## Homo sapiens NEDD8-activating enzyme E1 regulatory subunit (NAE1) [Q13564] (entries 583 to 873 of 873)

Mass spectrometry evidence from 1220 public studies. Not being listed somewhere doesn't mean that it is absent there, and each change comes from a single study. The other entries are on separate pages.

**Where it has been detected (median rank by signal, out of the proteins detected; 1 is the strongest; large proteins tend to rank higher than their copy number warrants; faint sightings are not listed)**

- HPAF-II cells | #2100 of 4900 (1 study)
- embryoid bodies | #2500 of 7200 (1 study)
- Caco-2 cells (Homo sapiens with Severe acute respiratory syndrome coronavirus 2) | #2100 of 5100 (4 studies, 1700 to 2400)
- HaCaT cells (Homo sapiens with Human alphaherpesvirus 1) | #2200 of 5800 (1 study)
- MAST109 cells | #2700 of 8700 (1 study)
- diffuse intrinsic pontine glioma cells | #1500 of 2600 (1 study)
- T47D cells | #2000 of 4800 (7 studies, 1200 to 2800)
- kidney tubulointerstitium | #2400 of 6800 (1 study)
- 143B cells | #2000 of 4500 (1 study)
- CHP-212 cells | #1300 of 1900 (1 study)
- colorectal adenoma | #2100 of 5200 (2 studies, 2100 to 2200)
- urothelial cells (Homo sapiens with BK polyomavirus) | #2600 of 7500 (1 study)
- blood neutrophils | #1900 of 4000 (6 studies, 1300 to 2400)
- PEO1 cells | #2400 of 6300 (1 study)
- urothelial cells | #2600 of 7500 (1 study)
- BxPC-3 cells | #1700 of 3300 (3 studies, 1400 to 1700)
- monocyte-derived mature dendritic cells (Homo sapiens with Human alphaherpesvirus 1) | #1900 of 3900 (1 study)
- 451Lu cells | #1900 of 4000 (1 study)
- KCNR cells | #2800 of 8700 (1 study)
- PNT1A cells | #2200 of 5300 (1 study)
- ovary | #1800 of 3600 (2 studies, 1400 to 2200)
- OVSAHO cells | #2100 of 5000 (1 study)
- colon | #2000 of 4400 (5 studies, 1500 to 2400)
- kidney organoids | #1900 of 3800 (2 studies, 1600 to 2200)
- OKF6/TERT1 cells | #1900 of 4100 (1 study)
- aortic smooth muscle cells | #2200 of 5300 (1 study)
- neutrophils | #1700 of 3100 (4 studies, 1300 to 1900)
- LN-18 cells | #1400 of 2300 (1 study)
- epidermis of skin equivalent | #1800 of 3700 (1 study)
- CHME3 cells | #1900 of 3800 (1 study)
- LNCaP-abl cells | #1300 of 1900 (1 study)
- 3D bone model | #1800 of 3300 (1 study)
- bronchoalveolar lavage fluid | #1700 of 3200 (2 studies, 1100 to 2300)
- SK-N-SH cells (Homo sapiens with West Nile virus) | #1700 of 3200 (1 study)
- Mono-Mac-6 cells | #2300 of 6000 (1 study)
- pancreatic islets | #2300 of 5800 (2 studies, 2200 to 2500)
- mature monocyte-derived dendritic cells (Homo sapiens with human herpesvirus 1) | #1900 of 3800 (1 study)
- SK-N-SH cells (Homo sapiens with Japanese encephalitis virus) | #1700 of 3200 (1 study)
- RCC4 cells | #2400 of 6300 (1 study)
- A549 cells (Homo sapiens with Severe acute respiratory syndrome coronavirus 2) | #2000 of 4100 (4 studies, 1500 to 3000)
- high-grade glioma | #2100 of 4600 (1 study)
- jejunal enterocytes | #2400 of 6200 (1 study)
- Mast97 cells | #2900 of 8700 (1 study)
- bone marrow leukemic blasts | #1400 of 2200 (1 study)
- PL45 cells | #1500 of 2500 (1 study)
- colon mucosa | #2000 of 4200 (3 studies)
- bone marrow plasma cells | #2200 of 4900 (2 studies, 1700 to 2700)
- Huh-7 Lunet cells | #1600 of 2700 (1 study)
- iPSC-derived cardioids | #2100 of 4600 (1 study)
- nasal epithelium ALI culture | #2000 of 4300 (1 study)
- carotid artery | #1500 of 2200 (1 study)
- MM6 cells | #2400 of 5900 (1 study)
- adipocytes | #1900 of 3700 (2 studies, 1500 to 2300)
- primary hepatocytes | #2300 of 5400 (2 studies)
- white matter | #2300 of 5200 (2 studies, 1500 to 3000)
- RPE1 cells | #1900 of 3800 (4 studies, 1700 to 2000)
- NCI-H1650 cells | #1800 of 3300 (1 study)
- femoral artery | #1900 of 3600 (1 study)
- KYSE-270 cells | #2900 of 8300 (1 study)
- tumor | #2500 of 6200 (1 study)
- exocrine pancreas | #2400 of 5800 (2 studies, 2300 to 2500)
- nasal epithelium ALI culture (Homo sapiens with Severe acute respiratory syndrome coronavirus 2) | #2100 of 4300 (1 study)
- HK-2 cells | #2200 of 4600 (2 studies, 2100 to 2200)
- KMS-34 cells | #2200 of 4700 (1 study)
- muscle-tendon tissue | #1800 of 3000 (1 study)
- H1944 cells | #1700 of 2700 (1 study)
- BJ fibroblasts | #1600 of 2500 (1 study)
- CA1 region of hippocampus | #2400 of 5300 (1 study)
- OE33 cells | #2200 of 4600 (2 studies, 1900 to 2500)
- epithelial cells | #1700 of 2900 (1 study)
- carotid atherosclerotic plaque | #2200 of 4400 (1 study)
- kidney cortex | #2200 of 4600 (2 studies, 2200 to 2300)
- sensorimotor cortex | #1900 of 3200 (1 study)
- hippocampus | #2100 of 4200 (3 studies, 1900 to 2200)
- SK-N-SH cells | #1900 of 3300 (1 study)
- Hs 766T cells | #1700 of 2700 (1 study)
- BT12 cells | #1600 of 2400 (1 study)
- hematopoietic stem cells | #1900 of 3500 (1 study)
- induced hepatocytes | #2500 of 5900 (1 study)
- pluripotent stem cells | #2500 of 5600 (1 study)
- iris | #1700 of 2800 (1 study)
- liver spheroids | #2600 of 5900 (1 study)
- middle temporal gyrus | #1900 of 3200 (1 study)
- mitral valve | #1800 of 3000 (1 study)
- occipital cortex | #2100 of 3800 (1 study)
- SF188 cells | #1800 of 2800 (1 study)
- ileum | #2000 of 3500 (1 study)
- HepaRG cells | #1700 of 2400 (1 study)
- head and neck squamous cell carcinoma tumor | #3200 of 9200 (1 study)
- D283 Med cells | #3300 of 9600 (1 study)
- IMR-90 cells | #2900 of 7500 (1 study)
- gingival crevicular fluid (Homo sapiens with microbial community) | #1700 of 2500 (1 study)
- foreskin fibroblasts | #2400 of 5100 (2 studies, 1500 to 3400)
- iPSC-derived macrophages | #2500 of 5300 (3 studies, 2400 to 3800)
- fibroblasts (Homo sapiens with Human betaherpesvirus 5) | #2800 of 6900 (1 study)
- QH cells | #2000 of 3500 (1 study)
- breast tumor | #2300 of 4400 (6 studies, 1500 to 2800)
- Huh7 cells (Homo sapiens with Severe acute respiratory syndrome coronavirus 2) | #3000 of 7600 (1 study)
- nasal mucosa | #2200 of 4000 (1 study)
- pancreatic tumor epithelium | #1900 of 3200 (1 study)
- ovarian carcinoma | #2300 of 4400 (1 study)
- rectal cancer | #2200 of 4000 (1 study)
- ERα-CALUX cells | #2400 of 4700 (1 study)
- A549-ACE2 cells (Homo sapiens with Severe acute respiratory syndrome-related coronavirus) | #2600 of 5700 (1 study)
- right atrial appendage | #2200 of 3900 (1 study)
- teratoma | #2100 of 3400 (1 study)
- prostate | #1800 of 2500 (3 studies, 1300 to 2100)
- low-density neutrophils | #2000 of 3200 (1 study)
- kidney | #2300 of 4200 (4 studies, 2000 to 2700)
- cytotrophoblast progenitor cells | #1900 of 2900 (1 study)
- H1975 cells | #2000 of 3000 (1 study)
- SQ20B cells | #2000 of 3200 (1 study)
- B cells | #2400 of 4400 (2 studies, 960 to 3800)
- monocyte-derived macrophages | #2700 of 5700 (6 studies, 2100 to 3100)
- placental villi | #2000 of 3200 (1 study)
- OMM2.3 cells | #2100 of 3300 (1 study)
- SW1990 cells | #3000 of 7000 (1 study)
- pancreas | #2900 of 6200 (3 studies, 1700 to 2900)
- myocardium | #1900 of 2800 (1 study)
- thyroid gland | #2300 of 4100 (2 studies, 2200 to 2500)
- honeycomb cyst airway | #2200 of 3500 (1 study)
- intermediate monocytes | #2400 of 4100 (1 study)
- C3A cells | #2200 of 3400 (1 study)
- HGEK-16 gingival keratinocytes (Homo sapiens with Aggregatibacter actinomycetemcomitans) | #2100 of 3300 (1 study)
- Huh7 cells (Homo sapiens with SARS coronavirus) | #3000 of 6500 (1 study)
- HGEK-16 gingival keratinocytes (Homo sapiens with Aggregatibacter aphrophilus) | #2100 of 3300 (1 study)
- HK-2 cells (Homo sapiens with Severe acute respiratory syndrome coronavirus 2) | #2400 of 4300 (1 study)
- HGEK-16 gingival keratinocytes (Homo sapiens with Aggregatibacter aphrophilus with Aggregatibacter actinomycetemcomitans) | #2100 of 3300 (1 study)
- oral squamous cell carcinoma | #2500 of 4600 (1 study)
- Huh7 cells (Homo sapiens with MERS coronavirus) | #3100 of 6900 (1 study)
- liver | #2600 of 4800 (17 studies, middle half 2300 to 3000)
- hepatocyte spheroids | #2300 of 3700 (1 study)
- adipose-derived stem cells | #2100 of 3100 (1 study)
- trophectoderm stem cells | #2100 of 3000 (1 study)
- colon goblet cells | #3100 of 6800 (1 study)
- hepatocytes | #2400 of 4100 (3 studies, 2400 to 2700)
- OV231 cells | #3200 of 7200 (1 study)
- metastatic pancreatic ductal adenocarcinoma tumor | #3200 of 7000 (1 study)
- LNCaP AI cells | #3100 of 6700 (1 study)
- valve interstitial cells | #3300 of 7600 (1 study)
- temporal lobe | #2300 of 3800 (1 study)
- stratum corneum | #2300 of 3500 (1 study)
- glioblastoma primary cells | #2200 of 3200 (1 study)
- fibroblasts (Homo sapiens with Murine respirovirus) | #3400 of 7300 (1 study)
- fibroblasts | #3300 of 6800 (5 studies, 1900 to 4300)
- Burkitt lymphoma tumor | #2800 of 4900 (1 study)
- SK-N-SH cells (Homo sapiens with Severe acute respiratory syndrome coronavirus 2) | #2700 of 4600 (1 study)
- KM12 cells | #3000 of 5500 (2 studies, 1800 to 4200)
- CuFi-5 cells | #2400 of 3700 (1 study)
- SW480 and SW620 cells | #2500 of 3700 (1 study)
- HSMM-C3 cells | #2800 of 4100 (1 study)
- AC16 cells (Homo sapiens with Severe acute respiratory syndrome coronavirus 2) | #2900 of 4400 (1 study)
- esophagus | #3400 of 5800 (3 studies, 1300 to 3500)
- stem cell-derived islets | #3000 of 4700 (1 study)
- iPSC-derived microglia | #3700 of 6700 (2 studies, 3500 to 4000)
- exocrine pancreas parenchyma | #3600 of 5900 (1 study)
- vertebra | #3800 of 5700 (1 study)
- pancreatic stroma | #3600 of 5300 (1 study)
- proximal tubular epithelial cells | #4000 of 6400 (1 study)
- pleura | #3800 of 5500 (1 study)
- TIG-3 cells | #4200 of 6700 (1 study)

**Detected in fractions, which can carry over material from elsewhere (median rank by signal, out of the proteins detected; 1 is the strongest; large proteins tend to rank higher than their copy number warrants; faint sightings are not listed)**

- OVCAR-8 cells, cell surface | #99 of 1300 (1 study)
- fibroblasts, cytosol (Homo sapiens with Murine respirovirus) | #470 of 5900 (1 study)
- MHCCLM3 cells, extracellular vesicles | #250 of 1500 (1 study)
- fibroblasts, cytosol | #520 of 6100 (1 study)
- MHCC97L cells, extracellular vesicles | #370 of 1500 (1 study)
- brain microvascular endothelial cells, extracellular vesicles | #560 of 2900 (1 study)
- HEK293F cells, cytosol | #570 of 2900 (1 study)
- T128 cells, cell surface | #570 of 2800 (1 study)
- HEK293F cells, cytoplasm | #860 of 5700 (1 study)
- HEK293 cells, cytosol | #680 of 3500 (1 study)
- MIA PaCa-2 cells, soluble fraction | #540 of 2000 (1 study)
- LS1034 cells, culture medium | #930 of 5700 (1 study)
- LNCaP cells, extracellular vesicles | #770 of 3800 (1 study)
- MDA-MB-231 cells, cytosol | #820 of 4200 (1 study)
- glioblastoma cells, culture medium | #690 of 2400 (1 study)
- K562 cells, NP-40-soluble fraction | #1100 of 5400 (1 study)
- Jurkat cells, extracellular vesicles | #1000 of 4600 (1 study)
- HCT116 cells, cytoplasm | #810 of 3000 (2 studies, 700 to 920)
- angular gyrus, sarkosyl-insoluble fraction | #960 of 4000 (1 study)
- Expi293F cells, extracellular vesicles | #840 of 2900 (1 study)
- HEK293 cells, soluble fraction | #1100 of 4200 (1 study)
- neuroblastoma xenograft, plasma membrane | #1200 of 4500 (1 study)
- engineered vascular tissue, soluble extract | #1600 of 8100 (1 study)
- SW480 cells, culture medium | #1300 of 5100 (1 study)
- pancreatic cancer cell lines, culture medium | #1200 of 4100 (1 study)
- retina, RIPA buffer extract | #1300 of 4600 (1 study)
- engineered vascular tissue, ECM-enriched extract (guanidine) | #1700 of 7800 (1 study)
- retina, lysis buffer extract | #1300 of 4400 (1 study)
- Huh7 cells, cytoplasm | #1500 of 5700 (1 study)
- foreskin fibroblasts, cytoplasm | #1600 of 5900 (1 study)
- IMR-90 cells, soluble fraction | #1900 of 7100 (1 study)

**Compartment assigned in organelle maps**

- cytosol (UniProt gives cell membrane) | U2OS cells, NCI-H2009 cells, Flp-In 293 cells, HEK293 cells, iNeurons, iPSC-CMs, CFBE41o- cells, A549 cells
- cytosol, including cytoskeleton (UniProt gives cell membrane) | HCC827 cells, MCF7 cells, NCI-H322 cells, U251 cells

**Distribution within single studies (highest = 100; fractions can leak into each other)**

- thyroid cancer cells 100, pleura cancer cell lines 84, stomach cancer cell lines 71, haematopoietic and lymphoid cancer cell lines 66, down to upper aerodigestive tract cancer cell lines 37
- BT-20 cells 100, SUM149PT cells 65, HCC1143 cells 58, HCC1419 cells 56, down to MCF7 cells 33
- liver sinusoidal endothelial cells 100, hepatic stellate cells 91, Kupffer cells 39, hepatocytes 11
- BT-20 cells 100, T47D cells 34, HCC1937 cells 31, MDA-MB-415 cells 18, down to MCF7 cells 3
- RS4;11 cells 100, ME-1 cells 91, U-937 cells 78, NB4 cells 77, down to MM6 cells 29
- COR-L24 cells 100, SU.86.86 cells 63, TT cells 40, KYSE-270 cells 22
- SNU-387 cells 100, SNU-182 cells 87, HLE cells 84, HLF cells 74, down to PH5CH hepatocytes 39
- NCI-H1975 cells 100, SK-MEL-147 cells 96, SK-MEL-2 cells 84, NCI-H2030 cells 84, down to MCF7 cells 18
- MIA PaCa-2 cells 100, HPAC cells 58, Panc 10.05 cells 57, PANC-1 cells 56, down to SW1990 cells 31
- SNU-387 cells 100, SNU-182 cells 89, HLE cells 85, HLF cells 75, down to PH5CH cells 40
- PANC-1 and stellate cell co-culture 100, PANC-1 cells 98, pancreatic stellate cells 41
- fractions of neural stem cells: cytosol 100, whole 76, nucleus 14
- fractions of HEK293T cells: whole 100, microsomes 58, SEC61b-positive ER membrane vesicles 31

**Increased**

- 22Rv1 prostate cancer cells vs benign RWPE-1 cells, both in MEM [human 22Rv1 prostate cancer cells vs human RWPE-1 benign prostate epithelial cells]: 2.3-fold (n=3)
- actinomycin D + nutlin-3a vs untreated [human A549 lung carcinoma cells (lysate)]: 2.2-fold (n=3)
- SARS-CoV-2 infection (24 h) vs mock [human Calu-3 cells]: 1.6-fold (n=3)
- TWS119 (7 µmol/L) vs DMSO [chronically stimulated human primary CD8+ T cells expanded in culture]: 1.5-fold (n=3)
- day 70 vs day 0 of differentiation [human cerebral organoids derived from stem cells]: 1.6-fold (n=4)
- day 120 vs day 0 of differentiation [human cerebral organoids derived from stem cells]: 1.7-fold (n=4)
- cortical organoids (IDMA medium) vs undifferentiated iPSCs [10-week cortical organoids differentiated from human induced pluripotent stem cells vs human induced pluripotent stem cells (UCLiOO017-A-1 line)]: 1.7-fold (n=3)
- cortical organoids (BrainPhys medium) vs undifferentiated iPSCs [10-week cortical organoids differentiated from human induced pluripotent stem cells vs human induced pluripotent stem cells (UCLiOO017-A-1 line)]: 2.5-fold (n=3)
- Barrett's esophagus vs normal esophagus [esophageal biopsies from humans]: 4.2-fold (n=5)
- neoplastic parenchyma vs histologically healthy acinar parenchyma [microdissected parenchymal regions of pancreas from pancreatic ductal adenocarcinoma patients]: 1.7-fold (n=9)
- heat shock vs control [crude chromatin fraction of human HEK293 cells]: 3.7-fold (n=3)
- heat shock followed by recovery vs control [crude chromatin fraction of human HEK293 cells]: 3.7-fold (n=3)
- MG132 vs DMSO in cysteine-free medium [human HEK293T cells]: 2.5-fold (n=4)
- MLN4924 vs DMSO in cysteine-free medium [human HEK293T cells]: 1.6-fold (n=4)
- day 11 vs day 7 of culture [human hematopoietic stem cells cultured ex vivo]: 1.7-fold (n=4)
- HNF4A DNA-binding domain deletion vs wild type, at day 9 [hepatic progenitor cells (day 9 of differentiation) derived from human embryonic stem cells]: 1.8-fold (n=4)
- HNF4A DNA-binding domain deletion vs wild type, at day 16 [immature hepatocytes (day 16 of differentiation) derived from human embryonic stem cells]: 1.5-fold (n=4)
- day 7 vs day 0 of differentiation [human imBMEP-A immortalized bone marrow erythroid progenitor cells]: 1.5-fold (n=8)
- hepatocellular carcinoma tumor vs adjacent non-tumor tissue [liver tissue from patients with hepatocellular carcinoma]: 1.6-fold (n=124)
- hepatocellular carcinoma tumor vs matched adjacent non-tumor tissue [liver tissue of hepatocellular carcinoma patients]: 1.5-fold (n=8)
- LNCaP prostate cancer cells vs benign RWPE-1 cells, both in MEM [human LNCaP prostate cancer cells vs human RWPE-1 benign prostate epithelial cells]: 2.4-fold (n=3)
- 100 nM crenolanib vs DMSO control [extracellular vesicles secreted by human MOLM-14 acute myeloid leukemia cells]: 1.7-fold (n=3)
- 10 nM crenolanib plus 50 nM HPI-1 vs DMSO control [extracellular vesicles secreted by human MOLM-14 acute myeloid leukemia cells]: 1.7-fold (n=3)
- 5 uM brequinar (7 days) vs DMSO [human PaTu-8902 pancreatic cancer cells]: 1.7-fold (n=3)
- periprosthetic joint infection vs non-infectious arthroplasty failure [sonicate fluid from arthroplasty components removed at revision surgery from people]: 2.1-fold (n=24)
- TNF plus cycloheximide (24 h) vs before treatment [culture supernatant of human THP-1 cells]: 5.1-fold (n=4)

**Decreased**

- EBV infection (2 days) vs uninfected [primary B cells isolated from human peripheral blood and cultured]: 1.4-fold (n=3)
- adipogenic differentiation (14 days) vs undifferentiated [human bone marrow-derived mesenchymal stromal cells expanded in culture]: 2.1-fold (n=5)
- STM METTL3 inhibitor vs DMSO [cultured human cells]: 1.4-fold (n=4)
- cPDS vs untreated [human HEK293T cells]: 1.6-fold (n=5)
- day 12 of HC3X differentiation vs day 0 undifferentiated [human induced pluripotent stem cells undergoing hepatogenic differentiation]: 2.1-fold (n=4)
- day 20 of HC3X differentiation vs day 0 undifferentiated [human induced pluripotent stem cells undergoing hepatogenic differentiation]: 2.1-fold (n=4)
- narciclasine (24 h) vs DMSO [human HMC3 microglial cells]: 1.6-fold (n=3)
- Torin2 (24 h) vs DMSO [human HMC3 microglial cells]: 1.8-fold (n=3)
- aneurysm tissue without thrombus vs control aorta [infrarenal abdominal aorta tissue from human adults]: 1.6-fold (n=5)
- day 5 vs day 0 of doxycycline-induced NGN3 differentiation [human NGN3-inducible iPSC-derived neurons (NGN3m line) differentiated in culture]: 1.8-fold (n=3)
- day 5 vs day 3 of doxycycline-induced NGN3 differentiation [human NGN3-inducible iPSC-derived neurons (NGN3m line) differentiated in culture]: 2.3-fold (n=3)
- day 4 of differentiation vs day 0 iPSCs [human Ff-I01 iPSCs differentiated into hepatocyte-like cells in 2D culture]: 1.5-fold (n=2)
- day 7 of differentiation vs day 0 iPSCs [human Ff-I01 iPSCs differentiated into hepatocyte-like cells in 2D culture]: 2.1-fold (n=3)
- day 9 of differentiation vs day 0 iPSCs [human Ff-I01 iPSCs differentiated into hepatocyte-like cells in 2D culture]: 2-fold (n=3)
- day 11 of differentiation vs day 0 iPSCs [human Ff-I01 iPSCs differentiated into hepatocyte-like cells in 2D culture]: 2.7-fold (n=3); this study has 3 more such comparisons
- IGF1 supplementation vs none, day 3 of differentiation [primary human myotubes differentiated in culture from skeletal muscle myoblasts in serum-free medium]: 1.6-fold (n=4)
- IGF1 supplementation vs none, day 5 of differentiation [primary human myotubes differentiated in culture from skeletal muscle myoblasts in serum-free medium]: 1.7-fold (n=4)
- IGF1 supplementation vs none, day 7 of differentiation [primary human myotubes differentiated in culture from skeletal muscle myoblasts in serum-free medium]: 1.9-fold (n=4)
- IGF1 supplementation vs none, day 8 of differentiation [primary human myotubes differentiated in culture from skeletal muscle myoblasts in serum-free medium]: 1.5-fold (n=4); this study has 2 more such comparisons
- retinoic acid in 10% FBS for 6 days vs undifferentiated [human SH-SY5Y neuroblastoma cells]: 1.5-fold (n=3)
- oxaliplatin vs untreated, both with OGT knockdown [human SW620 colorectal cancer cells]: 2.3-fold (n=3)

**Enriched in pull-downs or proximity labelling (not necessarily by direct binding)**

- NEDD8 bait vs empty beads [affinity enrichments from human HEK293 cell extracts]: 54000-fold (n=3)
- pS65-NEDD8 bait vs empty beads [affinity enrichments from human HEK293 cell extracts]: 52000-fold (n=3)
- non-hydrolyzable pS65-NEDD8 bait vs empty beads [affinity enrichments from human HEK293 cell extracts]: 63000-fold (n=3)
- pS65-ubiquitin bait vs empty beads [affinity enrichments from human HEK293 cell extracts]: 4.9-fold (n=3)
- EHMT2-BirA*Flag pull-down vs BirA*Flag alone [streptavidin pull-downs from human HEK293 cells]: 3.7-fold (n=3)
- NUDT5-3xFlag pull-down vs untagged control pull-down [anti-FLAG pull-downs from human HEK293T cells]: 6.5-fold (n=3, technical repeats)
- NUDT5 Y74F-3xFlag pull-down vs untagged control pull-down [anti-FLAG pull-downs from human HEK293T cells]: 8.3-fold (n=3, technical repeats)
- STAT1-TurboID vs TurboID-GFP, no IFN-α2 [streptavidin pull-downs of biotinylated proteins from human MRC-5/hTERT lung fibroblasts expressing TurboID fusions]: quantified only in STAT1 0 min (n=3)
- NEDD8 bait vs empty beads [affinity enrichments from human SH-SY5Y cell extracts]: 6400-fold (n=3)
- pS65-NEDD8 bait vs empty beads [affinity enrichments from human SH-SY5Y cell extracts]: 5800-fold (n=3)
- non-hydrolyzable pS65-NEDD8 bait vs empty beads [affinity enrichments from human SH-SY5Y cell extracts]: 1800-fold (n=3)

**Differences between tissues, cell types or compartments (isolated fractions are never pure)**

- embryonal carcinoma cells vs foreskin fibroblasts [Homo sapiens]: 2.1-fold higher (n=3)
- density fraction 4 (endo-lysosomal-enriched EVs) vs fraction 1 (plasma membrane-enriched EVs) [extracellular vesicles isolated by density gradient from postmortem brain tissue of individuals with Alzheimer's disease]: 1.5-fold lower (n=8)
- density fraction 7 (mitochondria-enriched EVs) vs fraction 4 (endo-lysosomal-enriched EVs) [extracellular vesicles isolated by density gradient from postmortem brain tissue of individuals with Alzheimer's disease]: 1.6-fold lower (n=8)
- density fraction 8 vs fraction 1 [extracellular vesicles isolated by density gradient from postmortem brain tissue of individuals with Alzheimer's disease]: 2.5-fold lower (n=5)
- nucleus vs cytosol, resting cells [Homo sapiens CD4+ T cells]: 5.3-fold lower (n=3)
- membrane/organelle fraction vs cytosol, resting cells [Homo sapiens CD4+ T cells]: 3-fold lower (n=3)
- isolated cerebral vessels vs bulk cortical tissue [cortical brain tissue of healthy adult humans]: 5.9-fold lower (n=4)
- nucleus vs cytoplasm in mock-infected cells [Homo sapiens cultured cells]: 15-fold lower (n=4)
- supermeres vs extracellular vesicle pellet, 2D culture [conditioned medium of human DiFi colorectal cancer cells]: 2.5-fold higher (n=3)
- fibroblasts vs iPSCs [Homo sapiens]: 1.4-fold lower (n=3)
- foreskin fibroblasts vs HS980 embryonic stem cells [Homo sapiens]: 1.3-fold lower (n=3)
- nuclear fraction vs cytoplasmic fraction [Homo sapiens HEK293F cells]: 3.6-fold lower (n=4)
- microsomes vs cell lysate [human HEK293T cells expressing cleavable epitope-tagged REEP5]: 1.5-fold lower (n=3)
- microsomes vs cell lysate [human HEK293T cells expressing cleavable epitope-tagged SEC61b]: 1.8-fold lower (n=3)
- hepatic stellate cells vs hepatocytes [Homo sapiens]: 9-fold higher (n=3)
- HLE cells vs PH5CH hepatocytes [Homo sapiens]: 2.1-fold higher (n=3)
- HT-29 cells vs iPSCs [Homo sapiens]: 1.4-fold lower (n=3)
- Huh-7 Lunet hepatoma cells vs HEK293 cells [Homo sapiens]: 2.5-fold lower (n=4)
- liver sinusoidal endothelial cells vs hepatocytes [Homo sapiens]: 9.5-fold higher (n=3)
- monocytes vs CD8+ T cells [Homo sapiens]: 2.1-fold lower (n=4)
- nucleus vs whole cell input [human neural stem cells]: 4.6-fold lower (n=4)
- nucleus vs cytosol [human neural stem cells]: 6.4-fold lower (n=4)
- hSYN1::dTomato+ neurons vs SOX2::EGFP+ progenitors at day 40 [Homo sapiens]: 1.4-fold higher (n=3)

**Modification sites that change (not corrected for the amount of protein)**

- K437 acetylation (Q13564): HDAC3 knockout with catalytically inactive HDAC3 vs wild type [human HAP1 cells]: 1.7-fold lower (n=3)
- Y226 phosphotyrosine (Q13564): pirtobrutinib vs DMSO in wild-type BTK cells [human TMD8 lymphoma cells expressing BTK]: 2-fold higher (n=2)
- Y226 phosphotyrosine (Q13564): pirtobrutinib vs DMSO in BTK L528W cells [human TMD8 lymphoma cells expressing BTK]: 1.5-fold higher (n=3)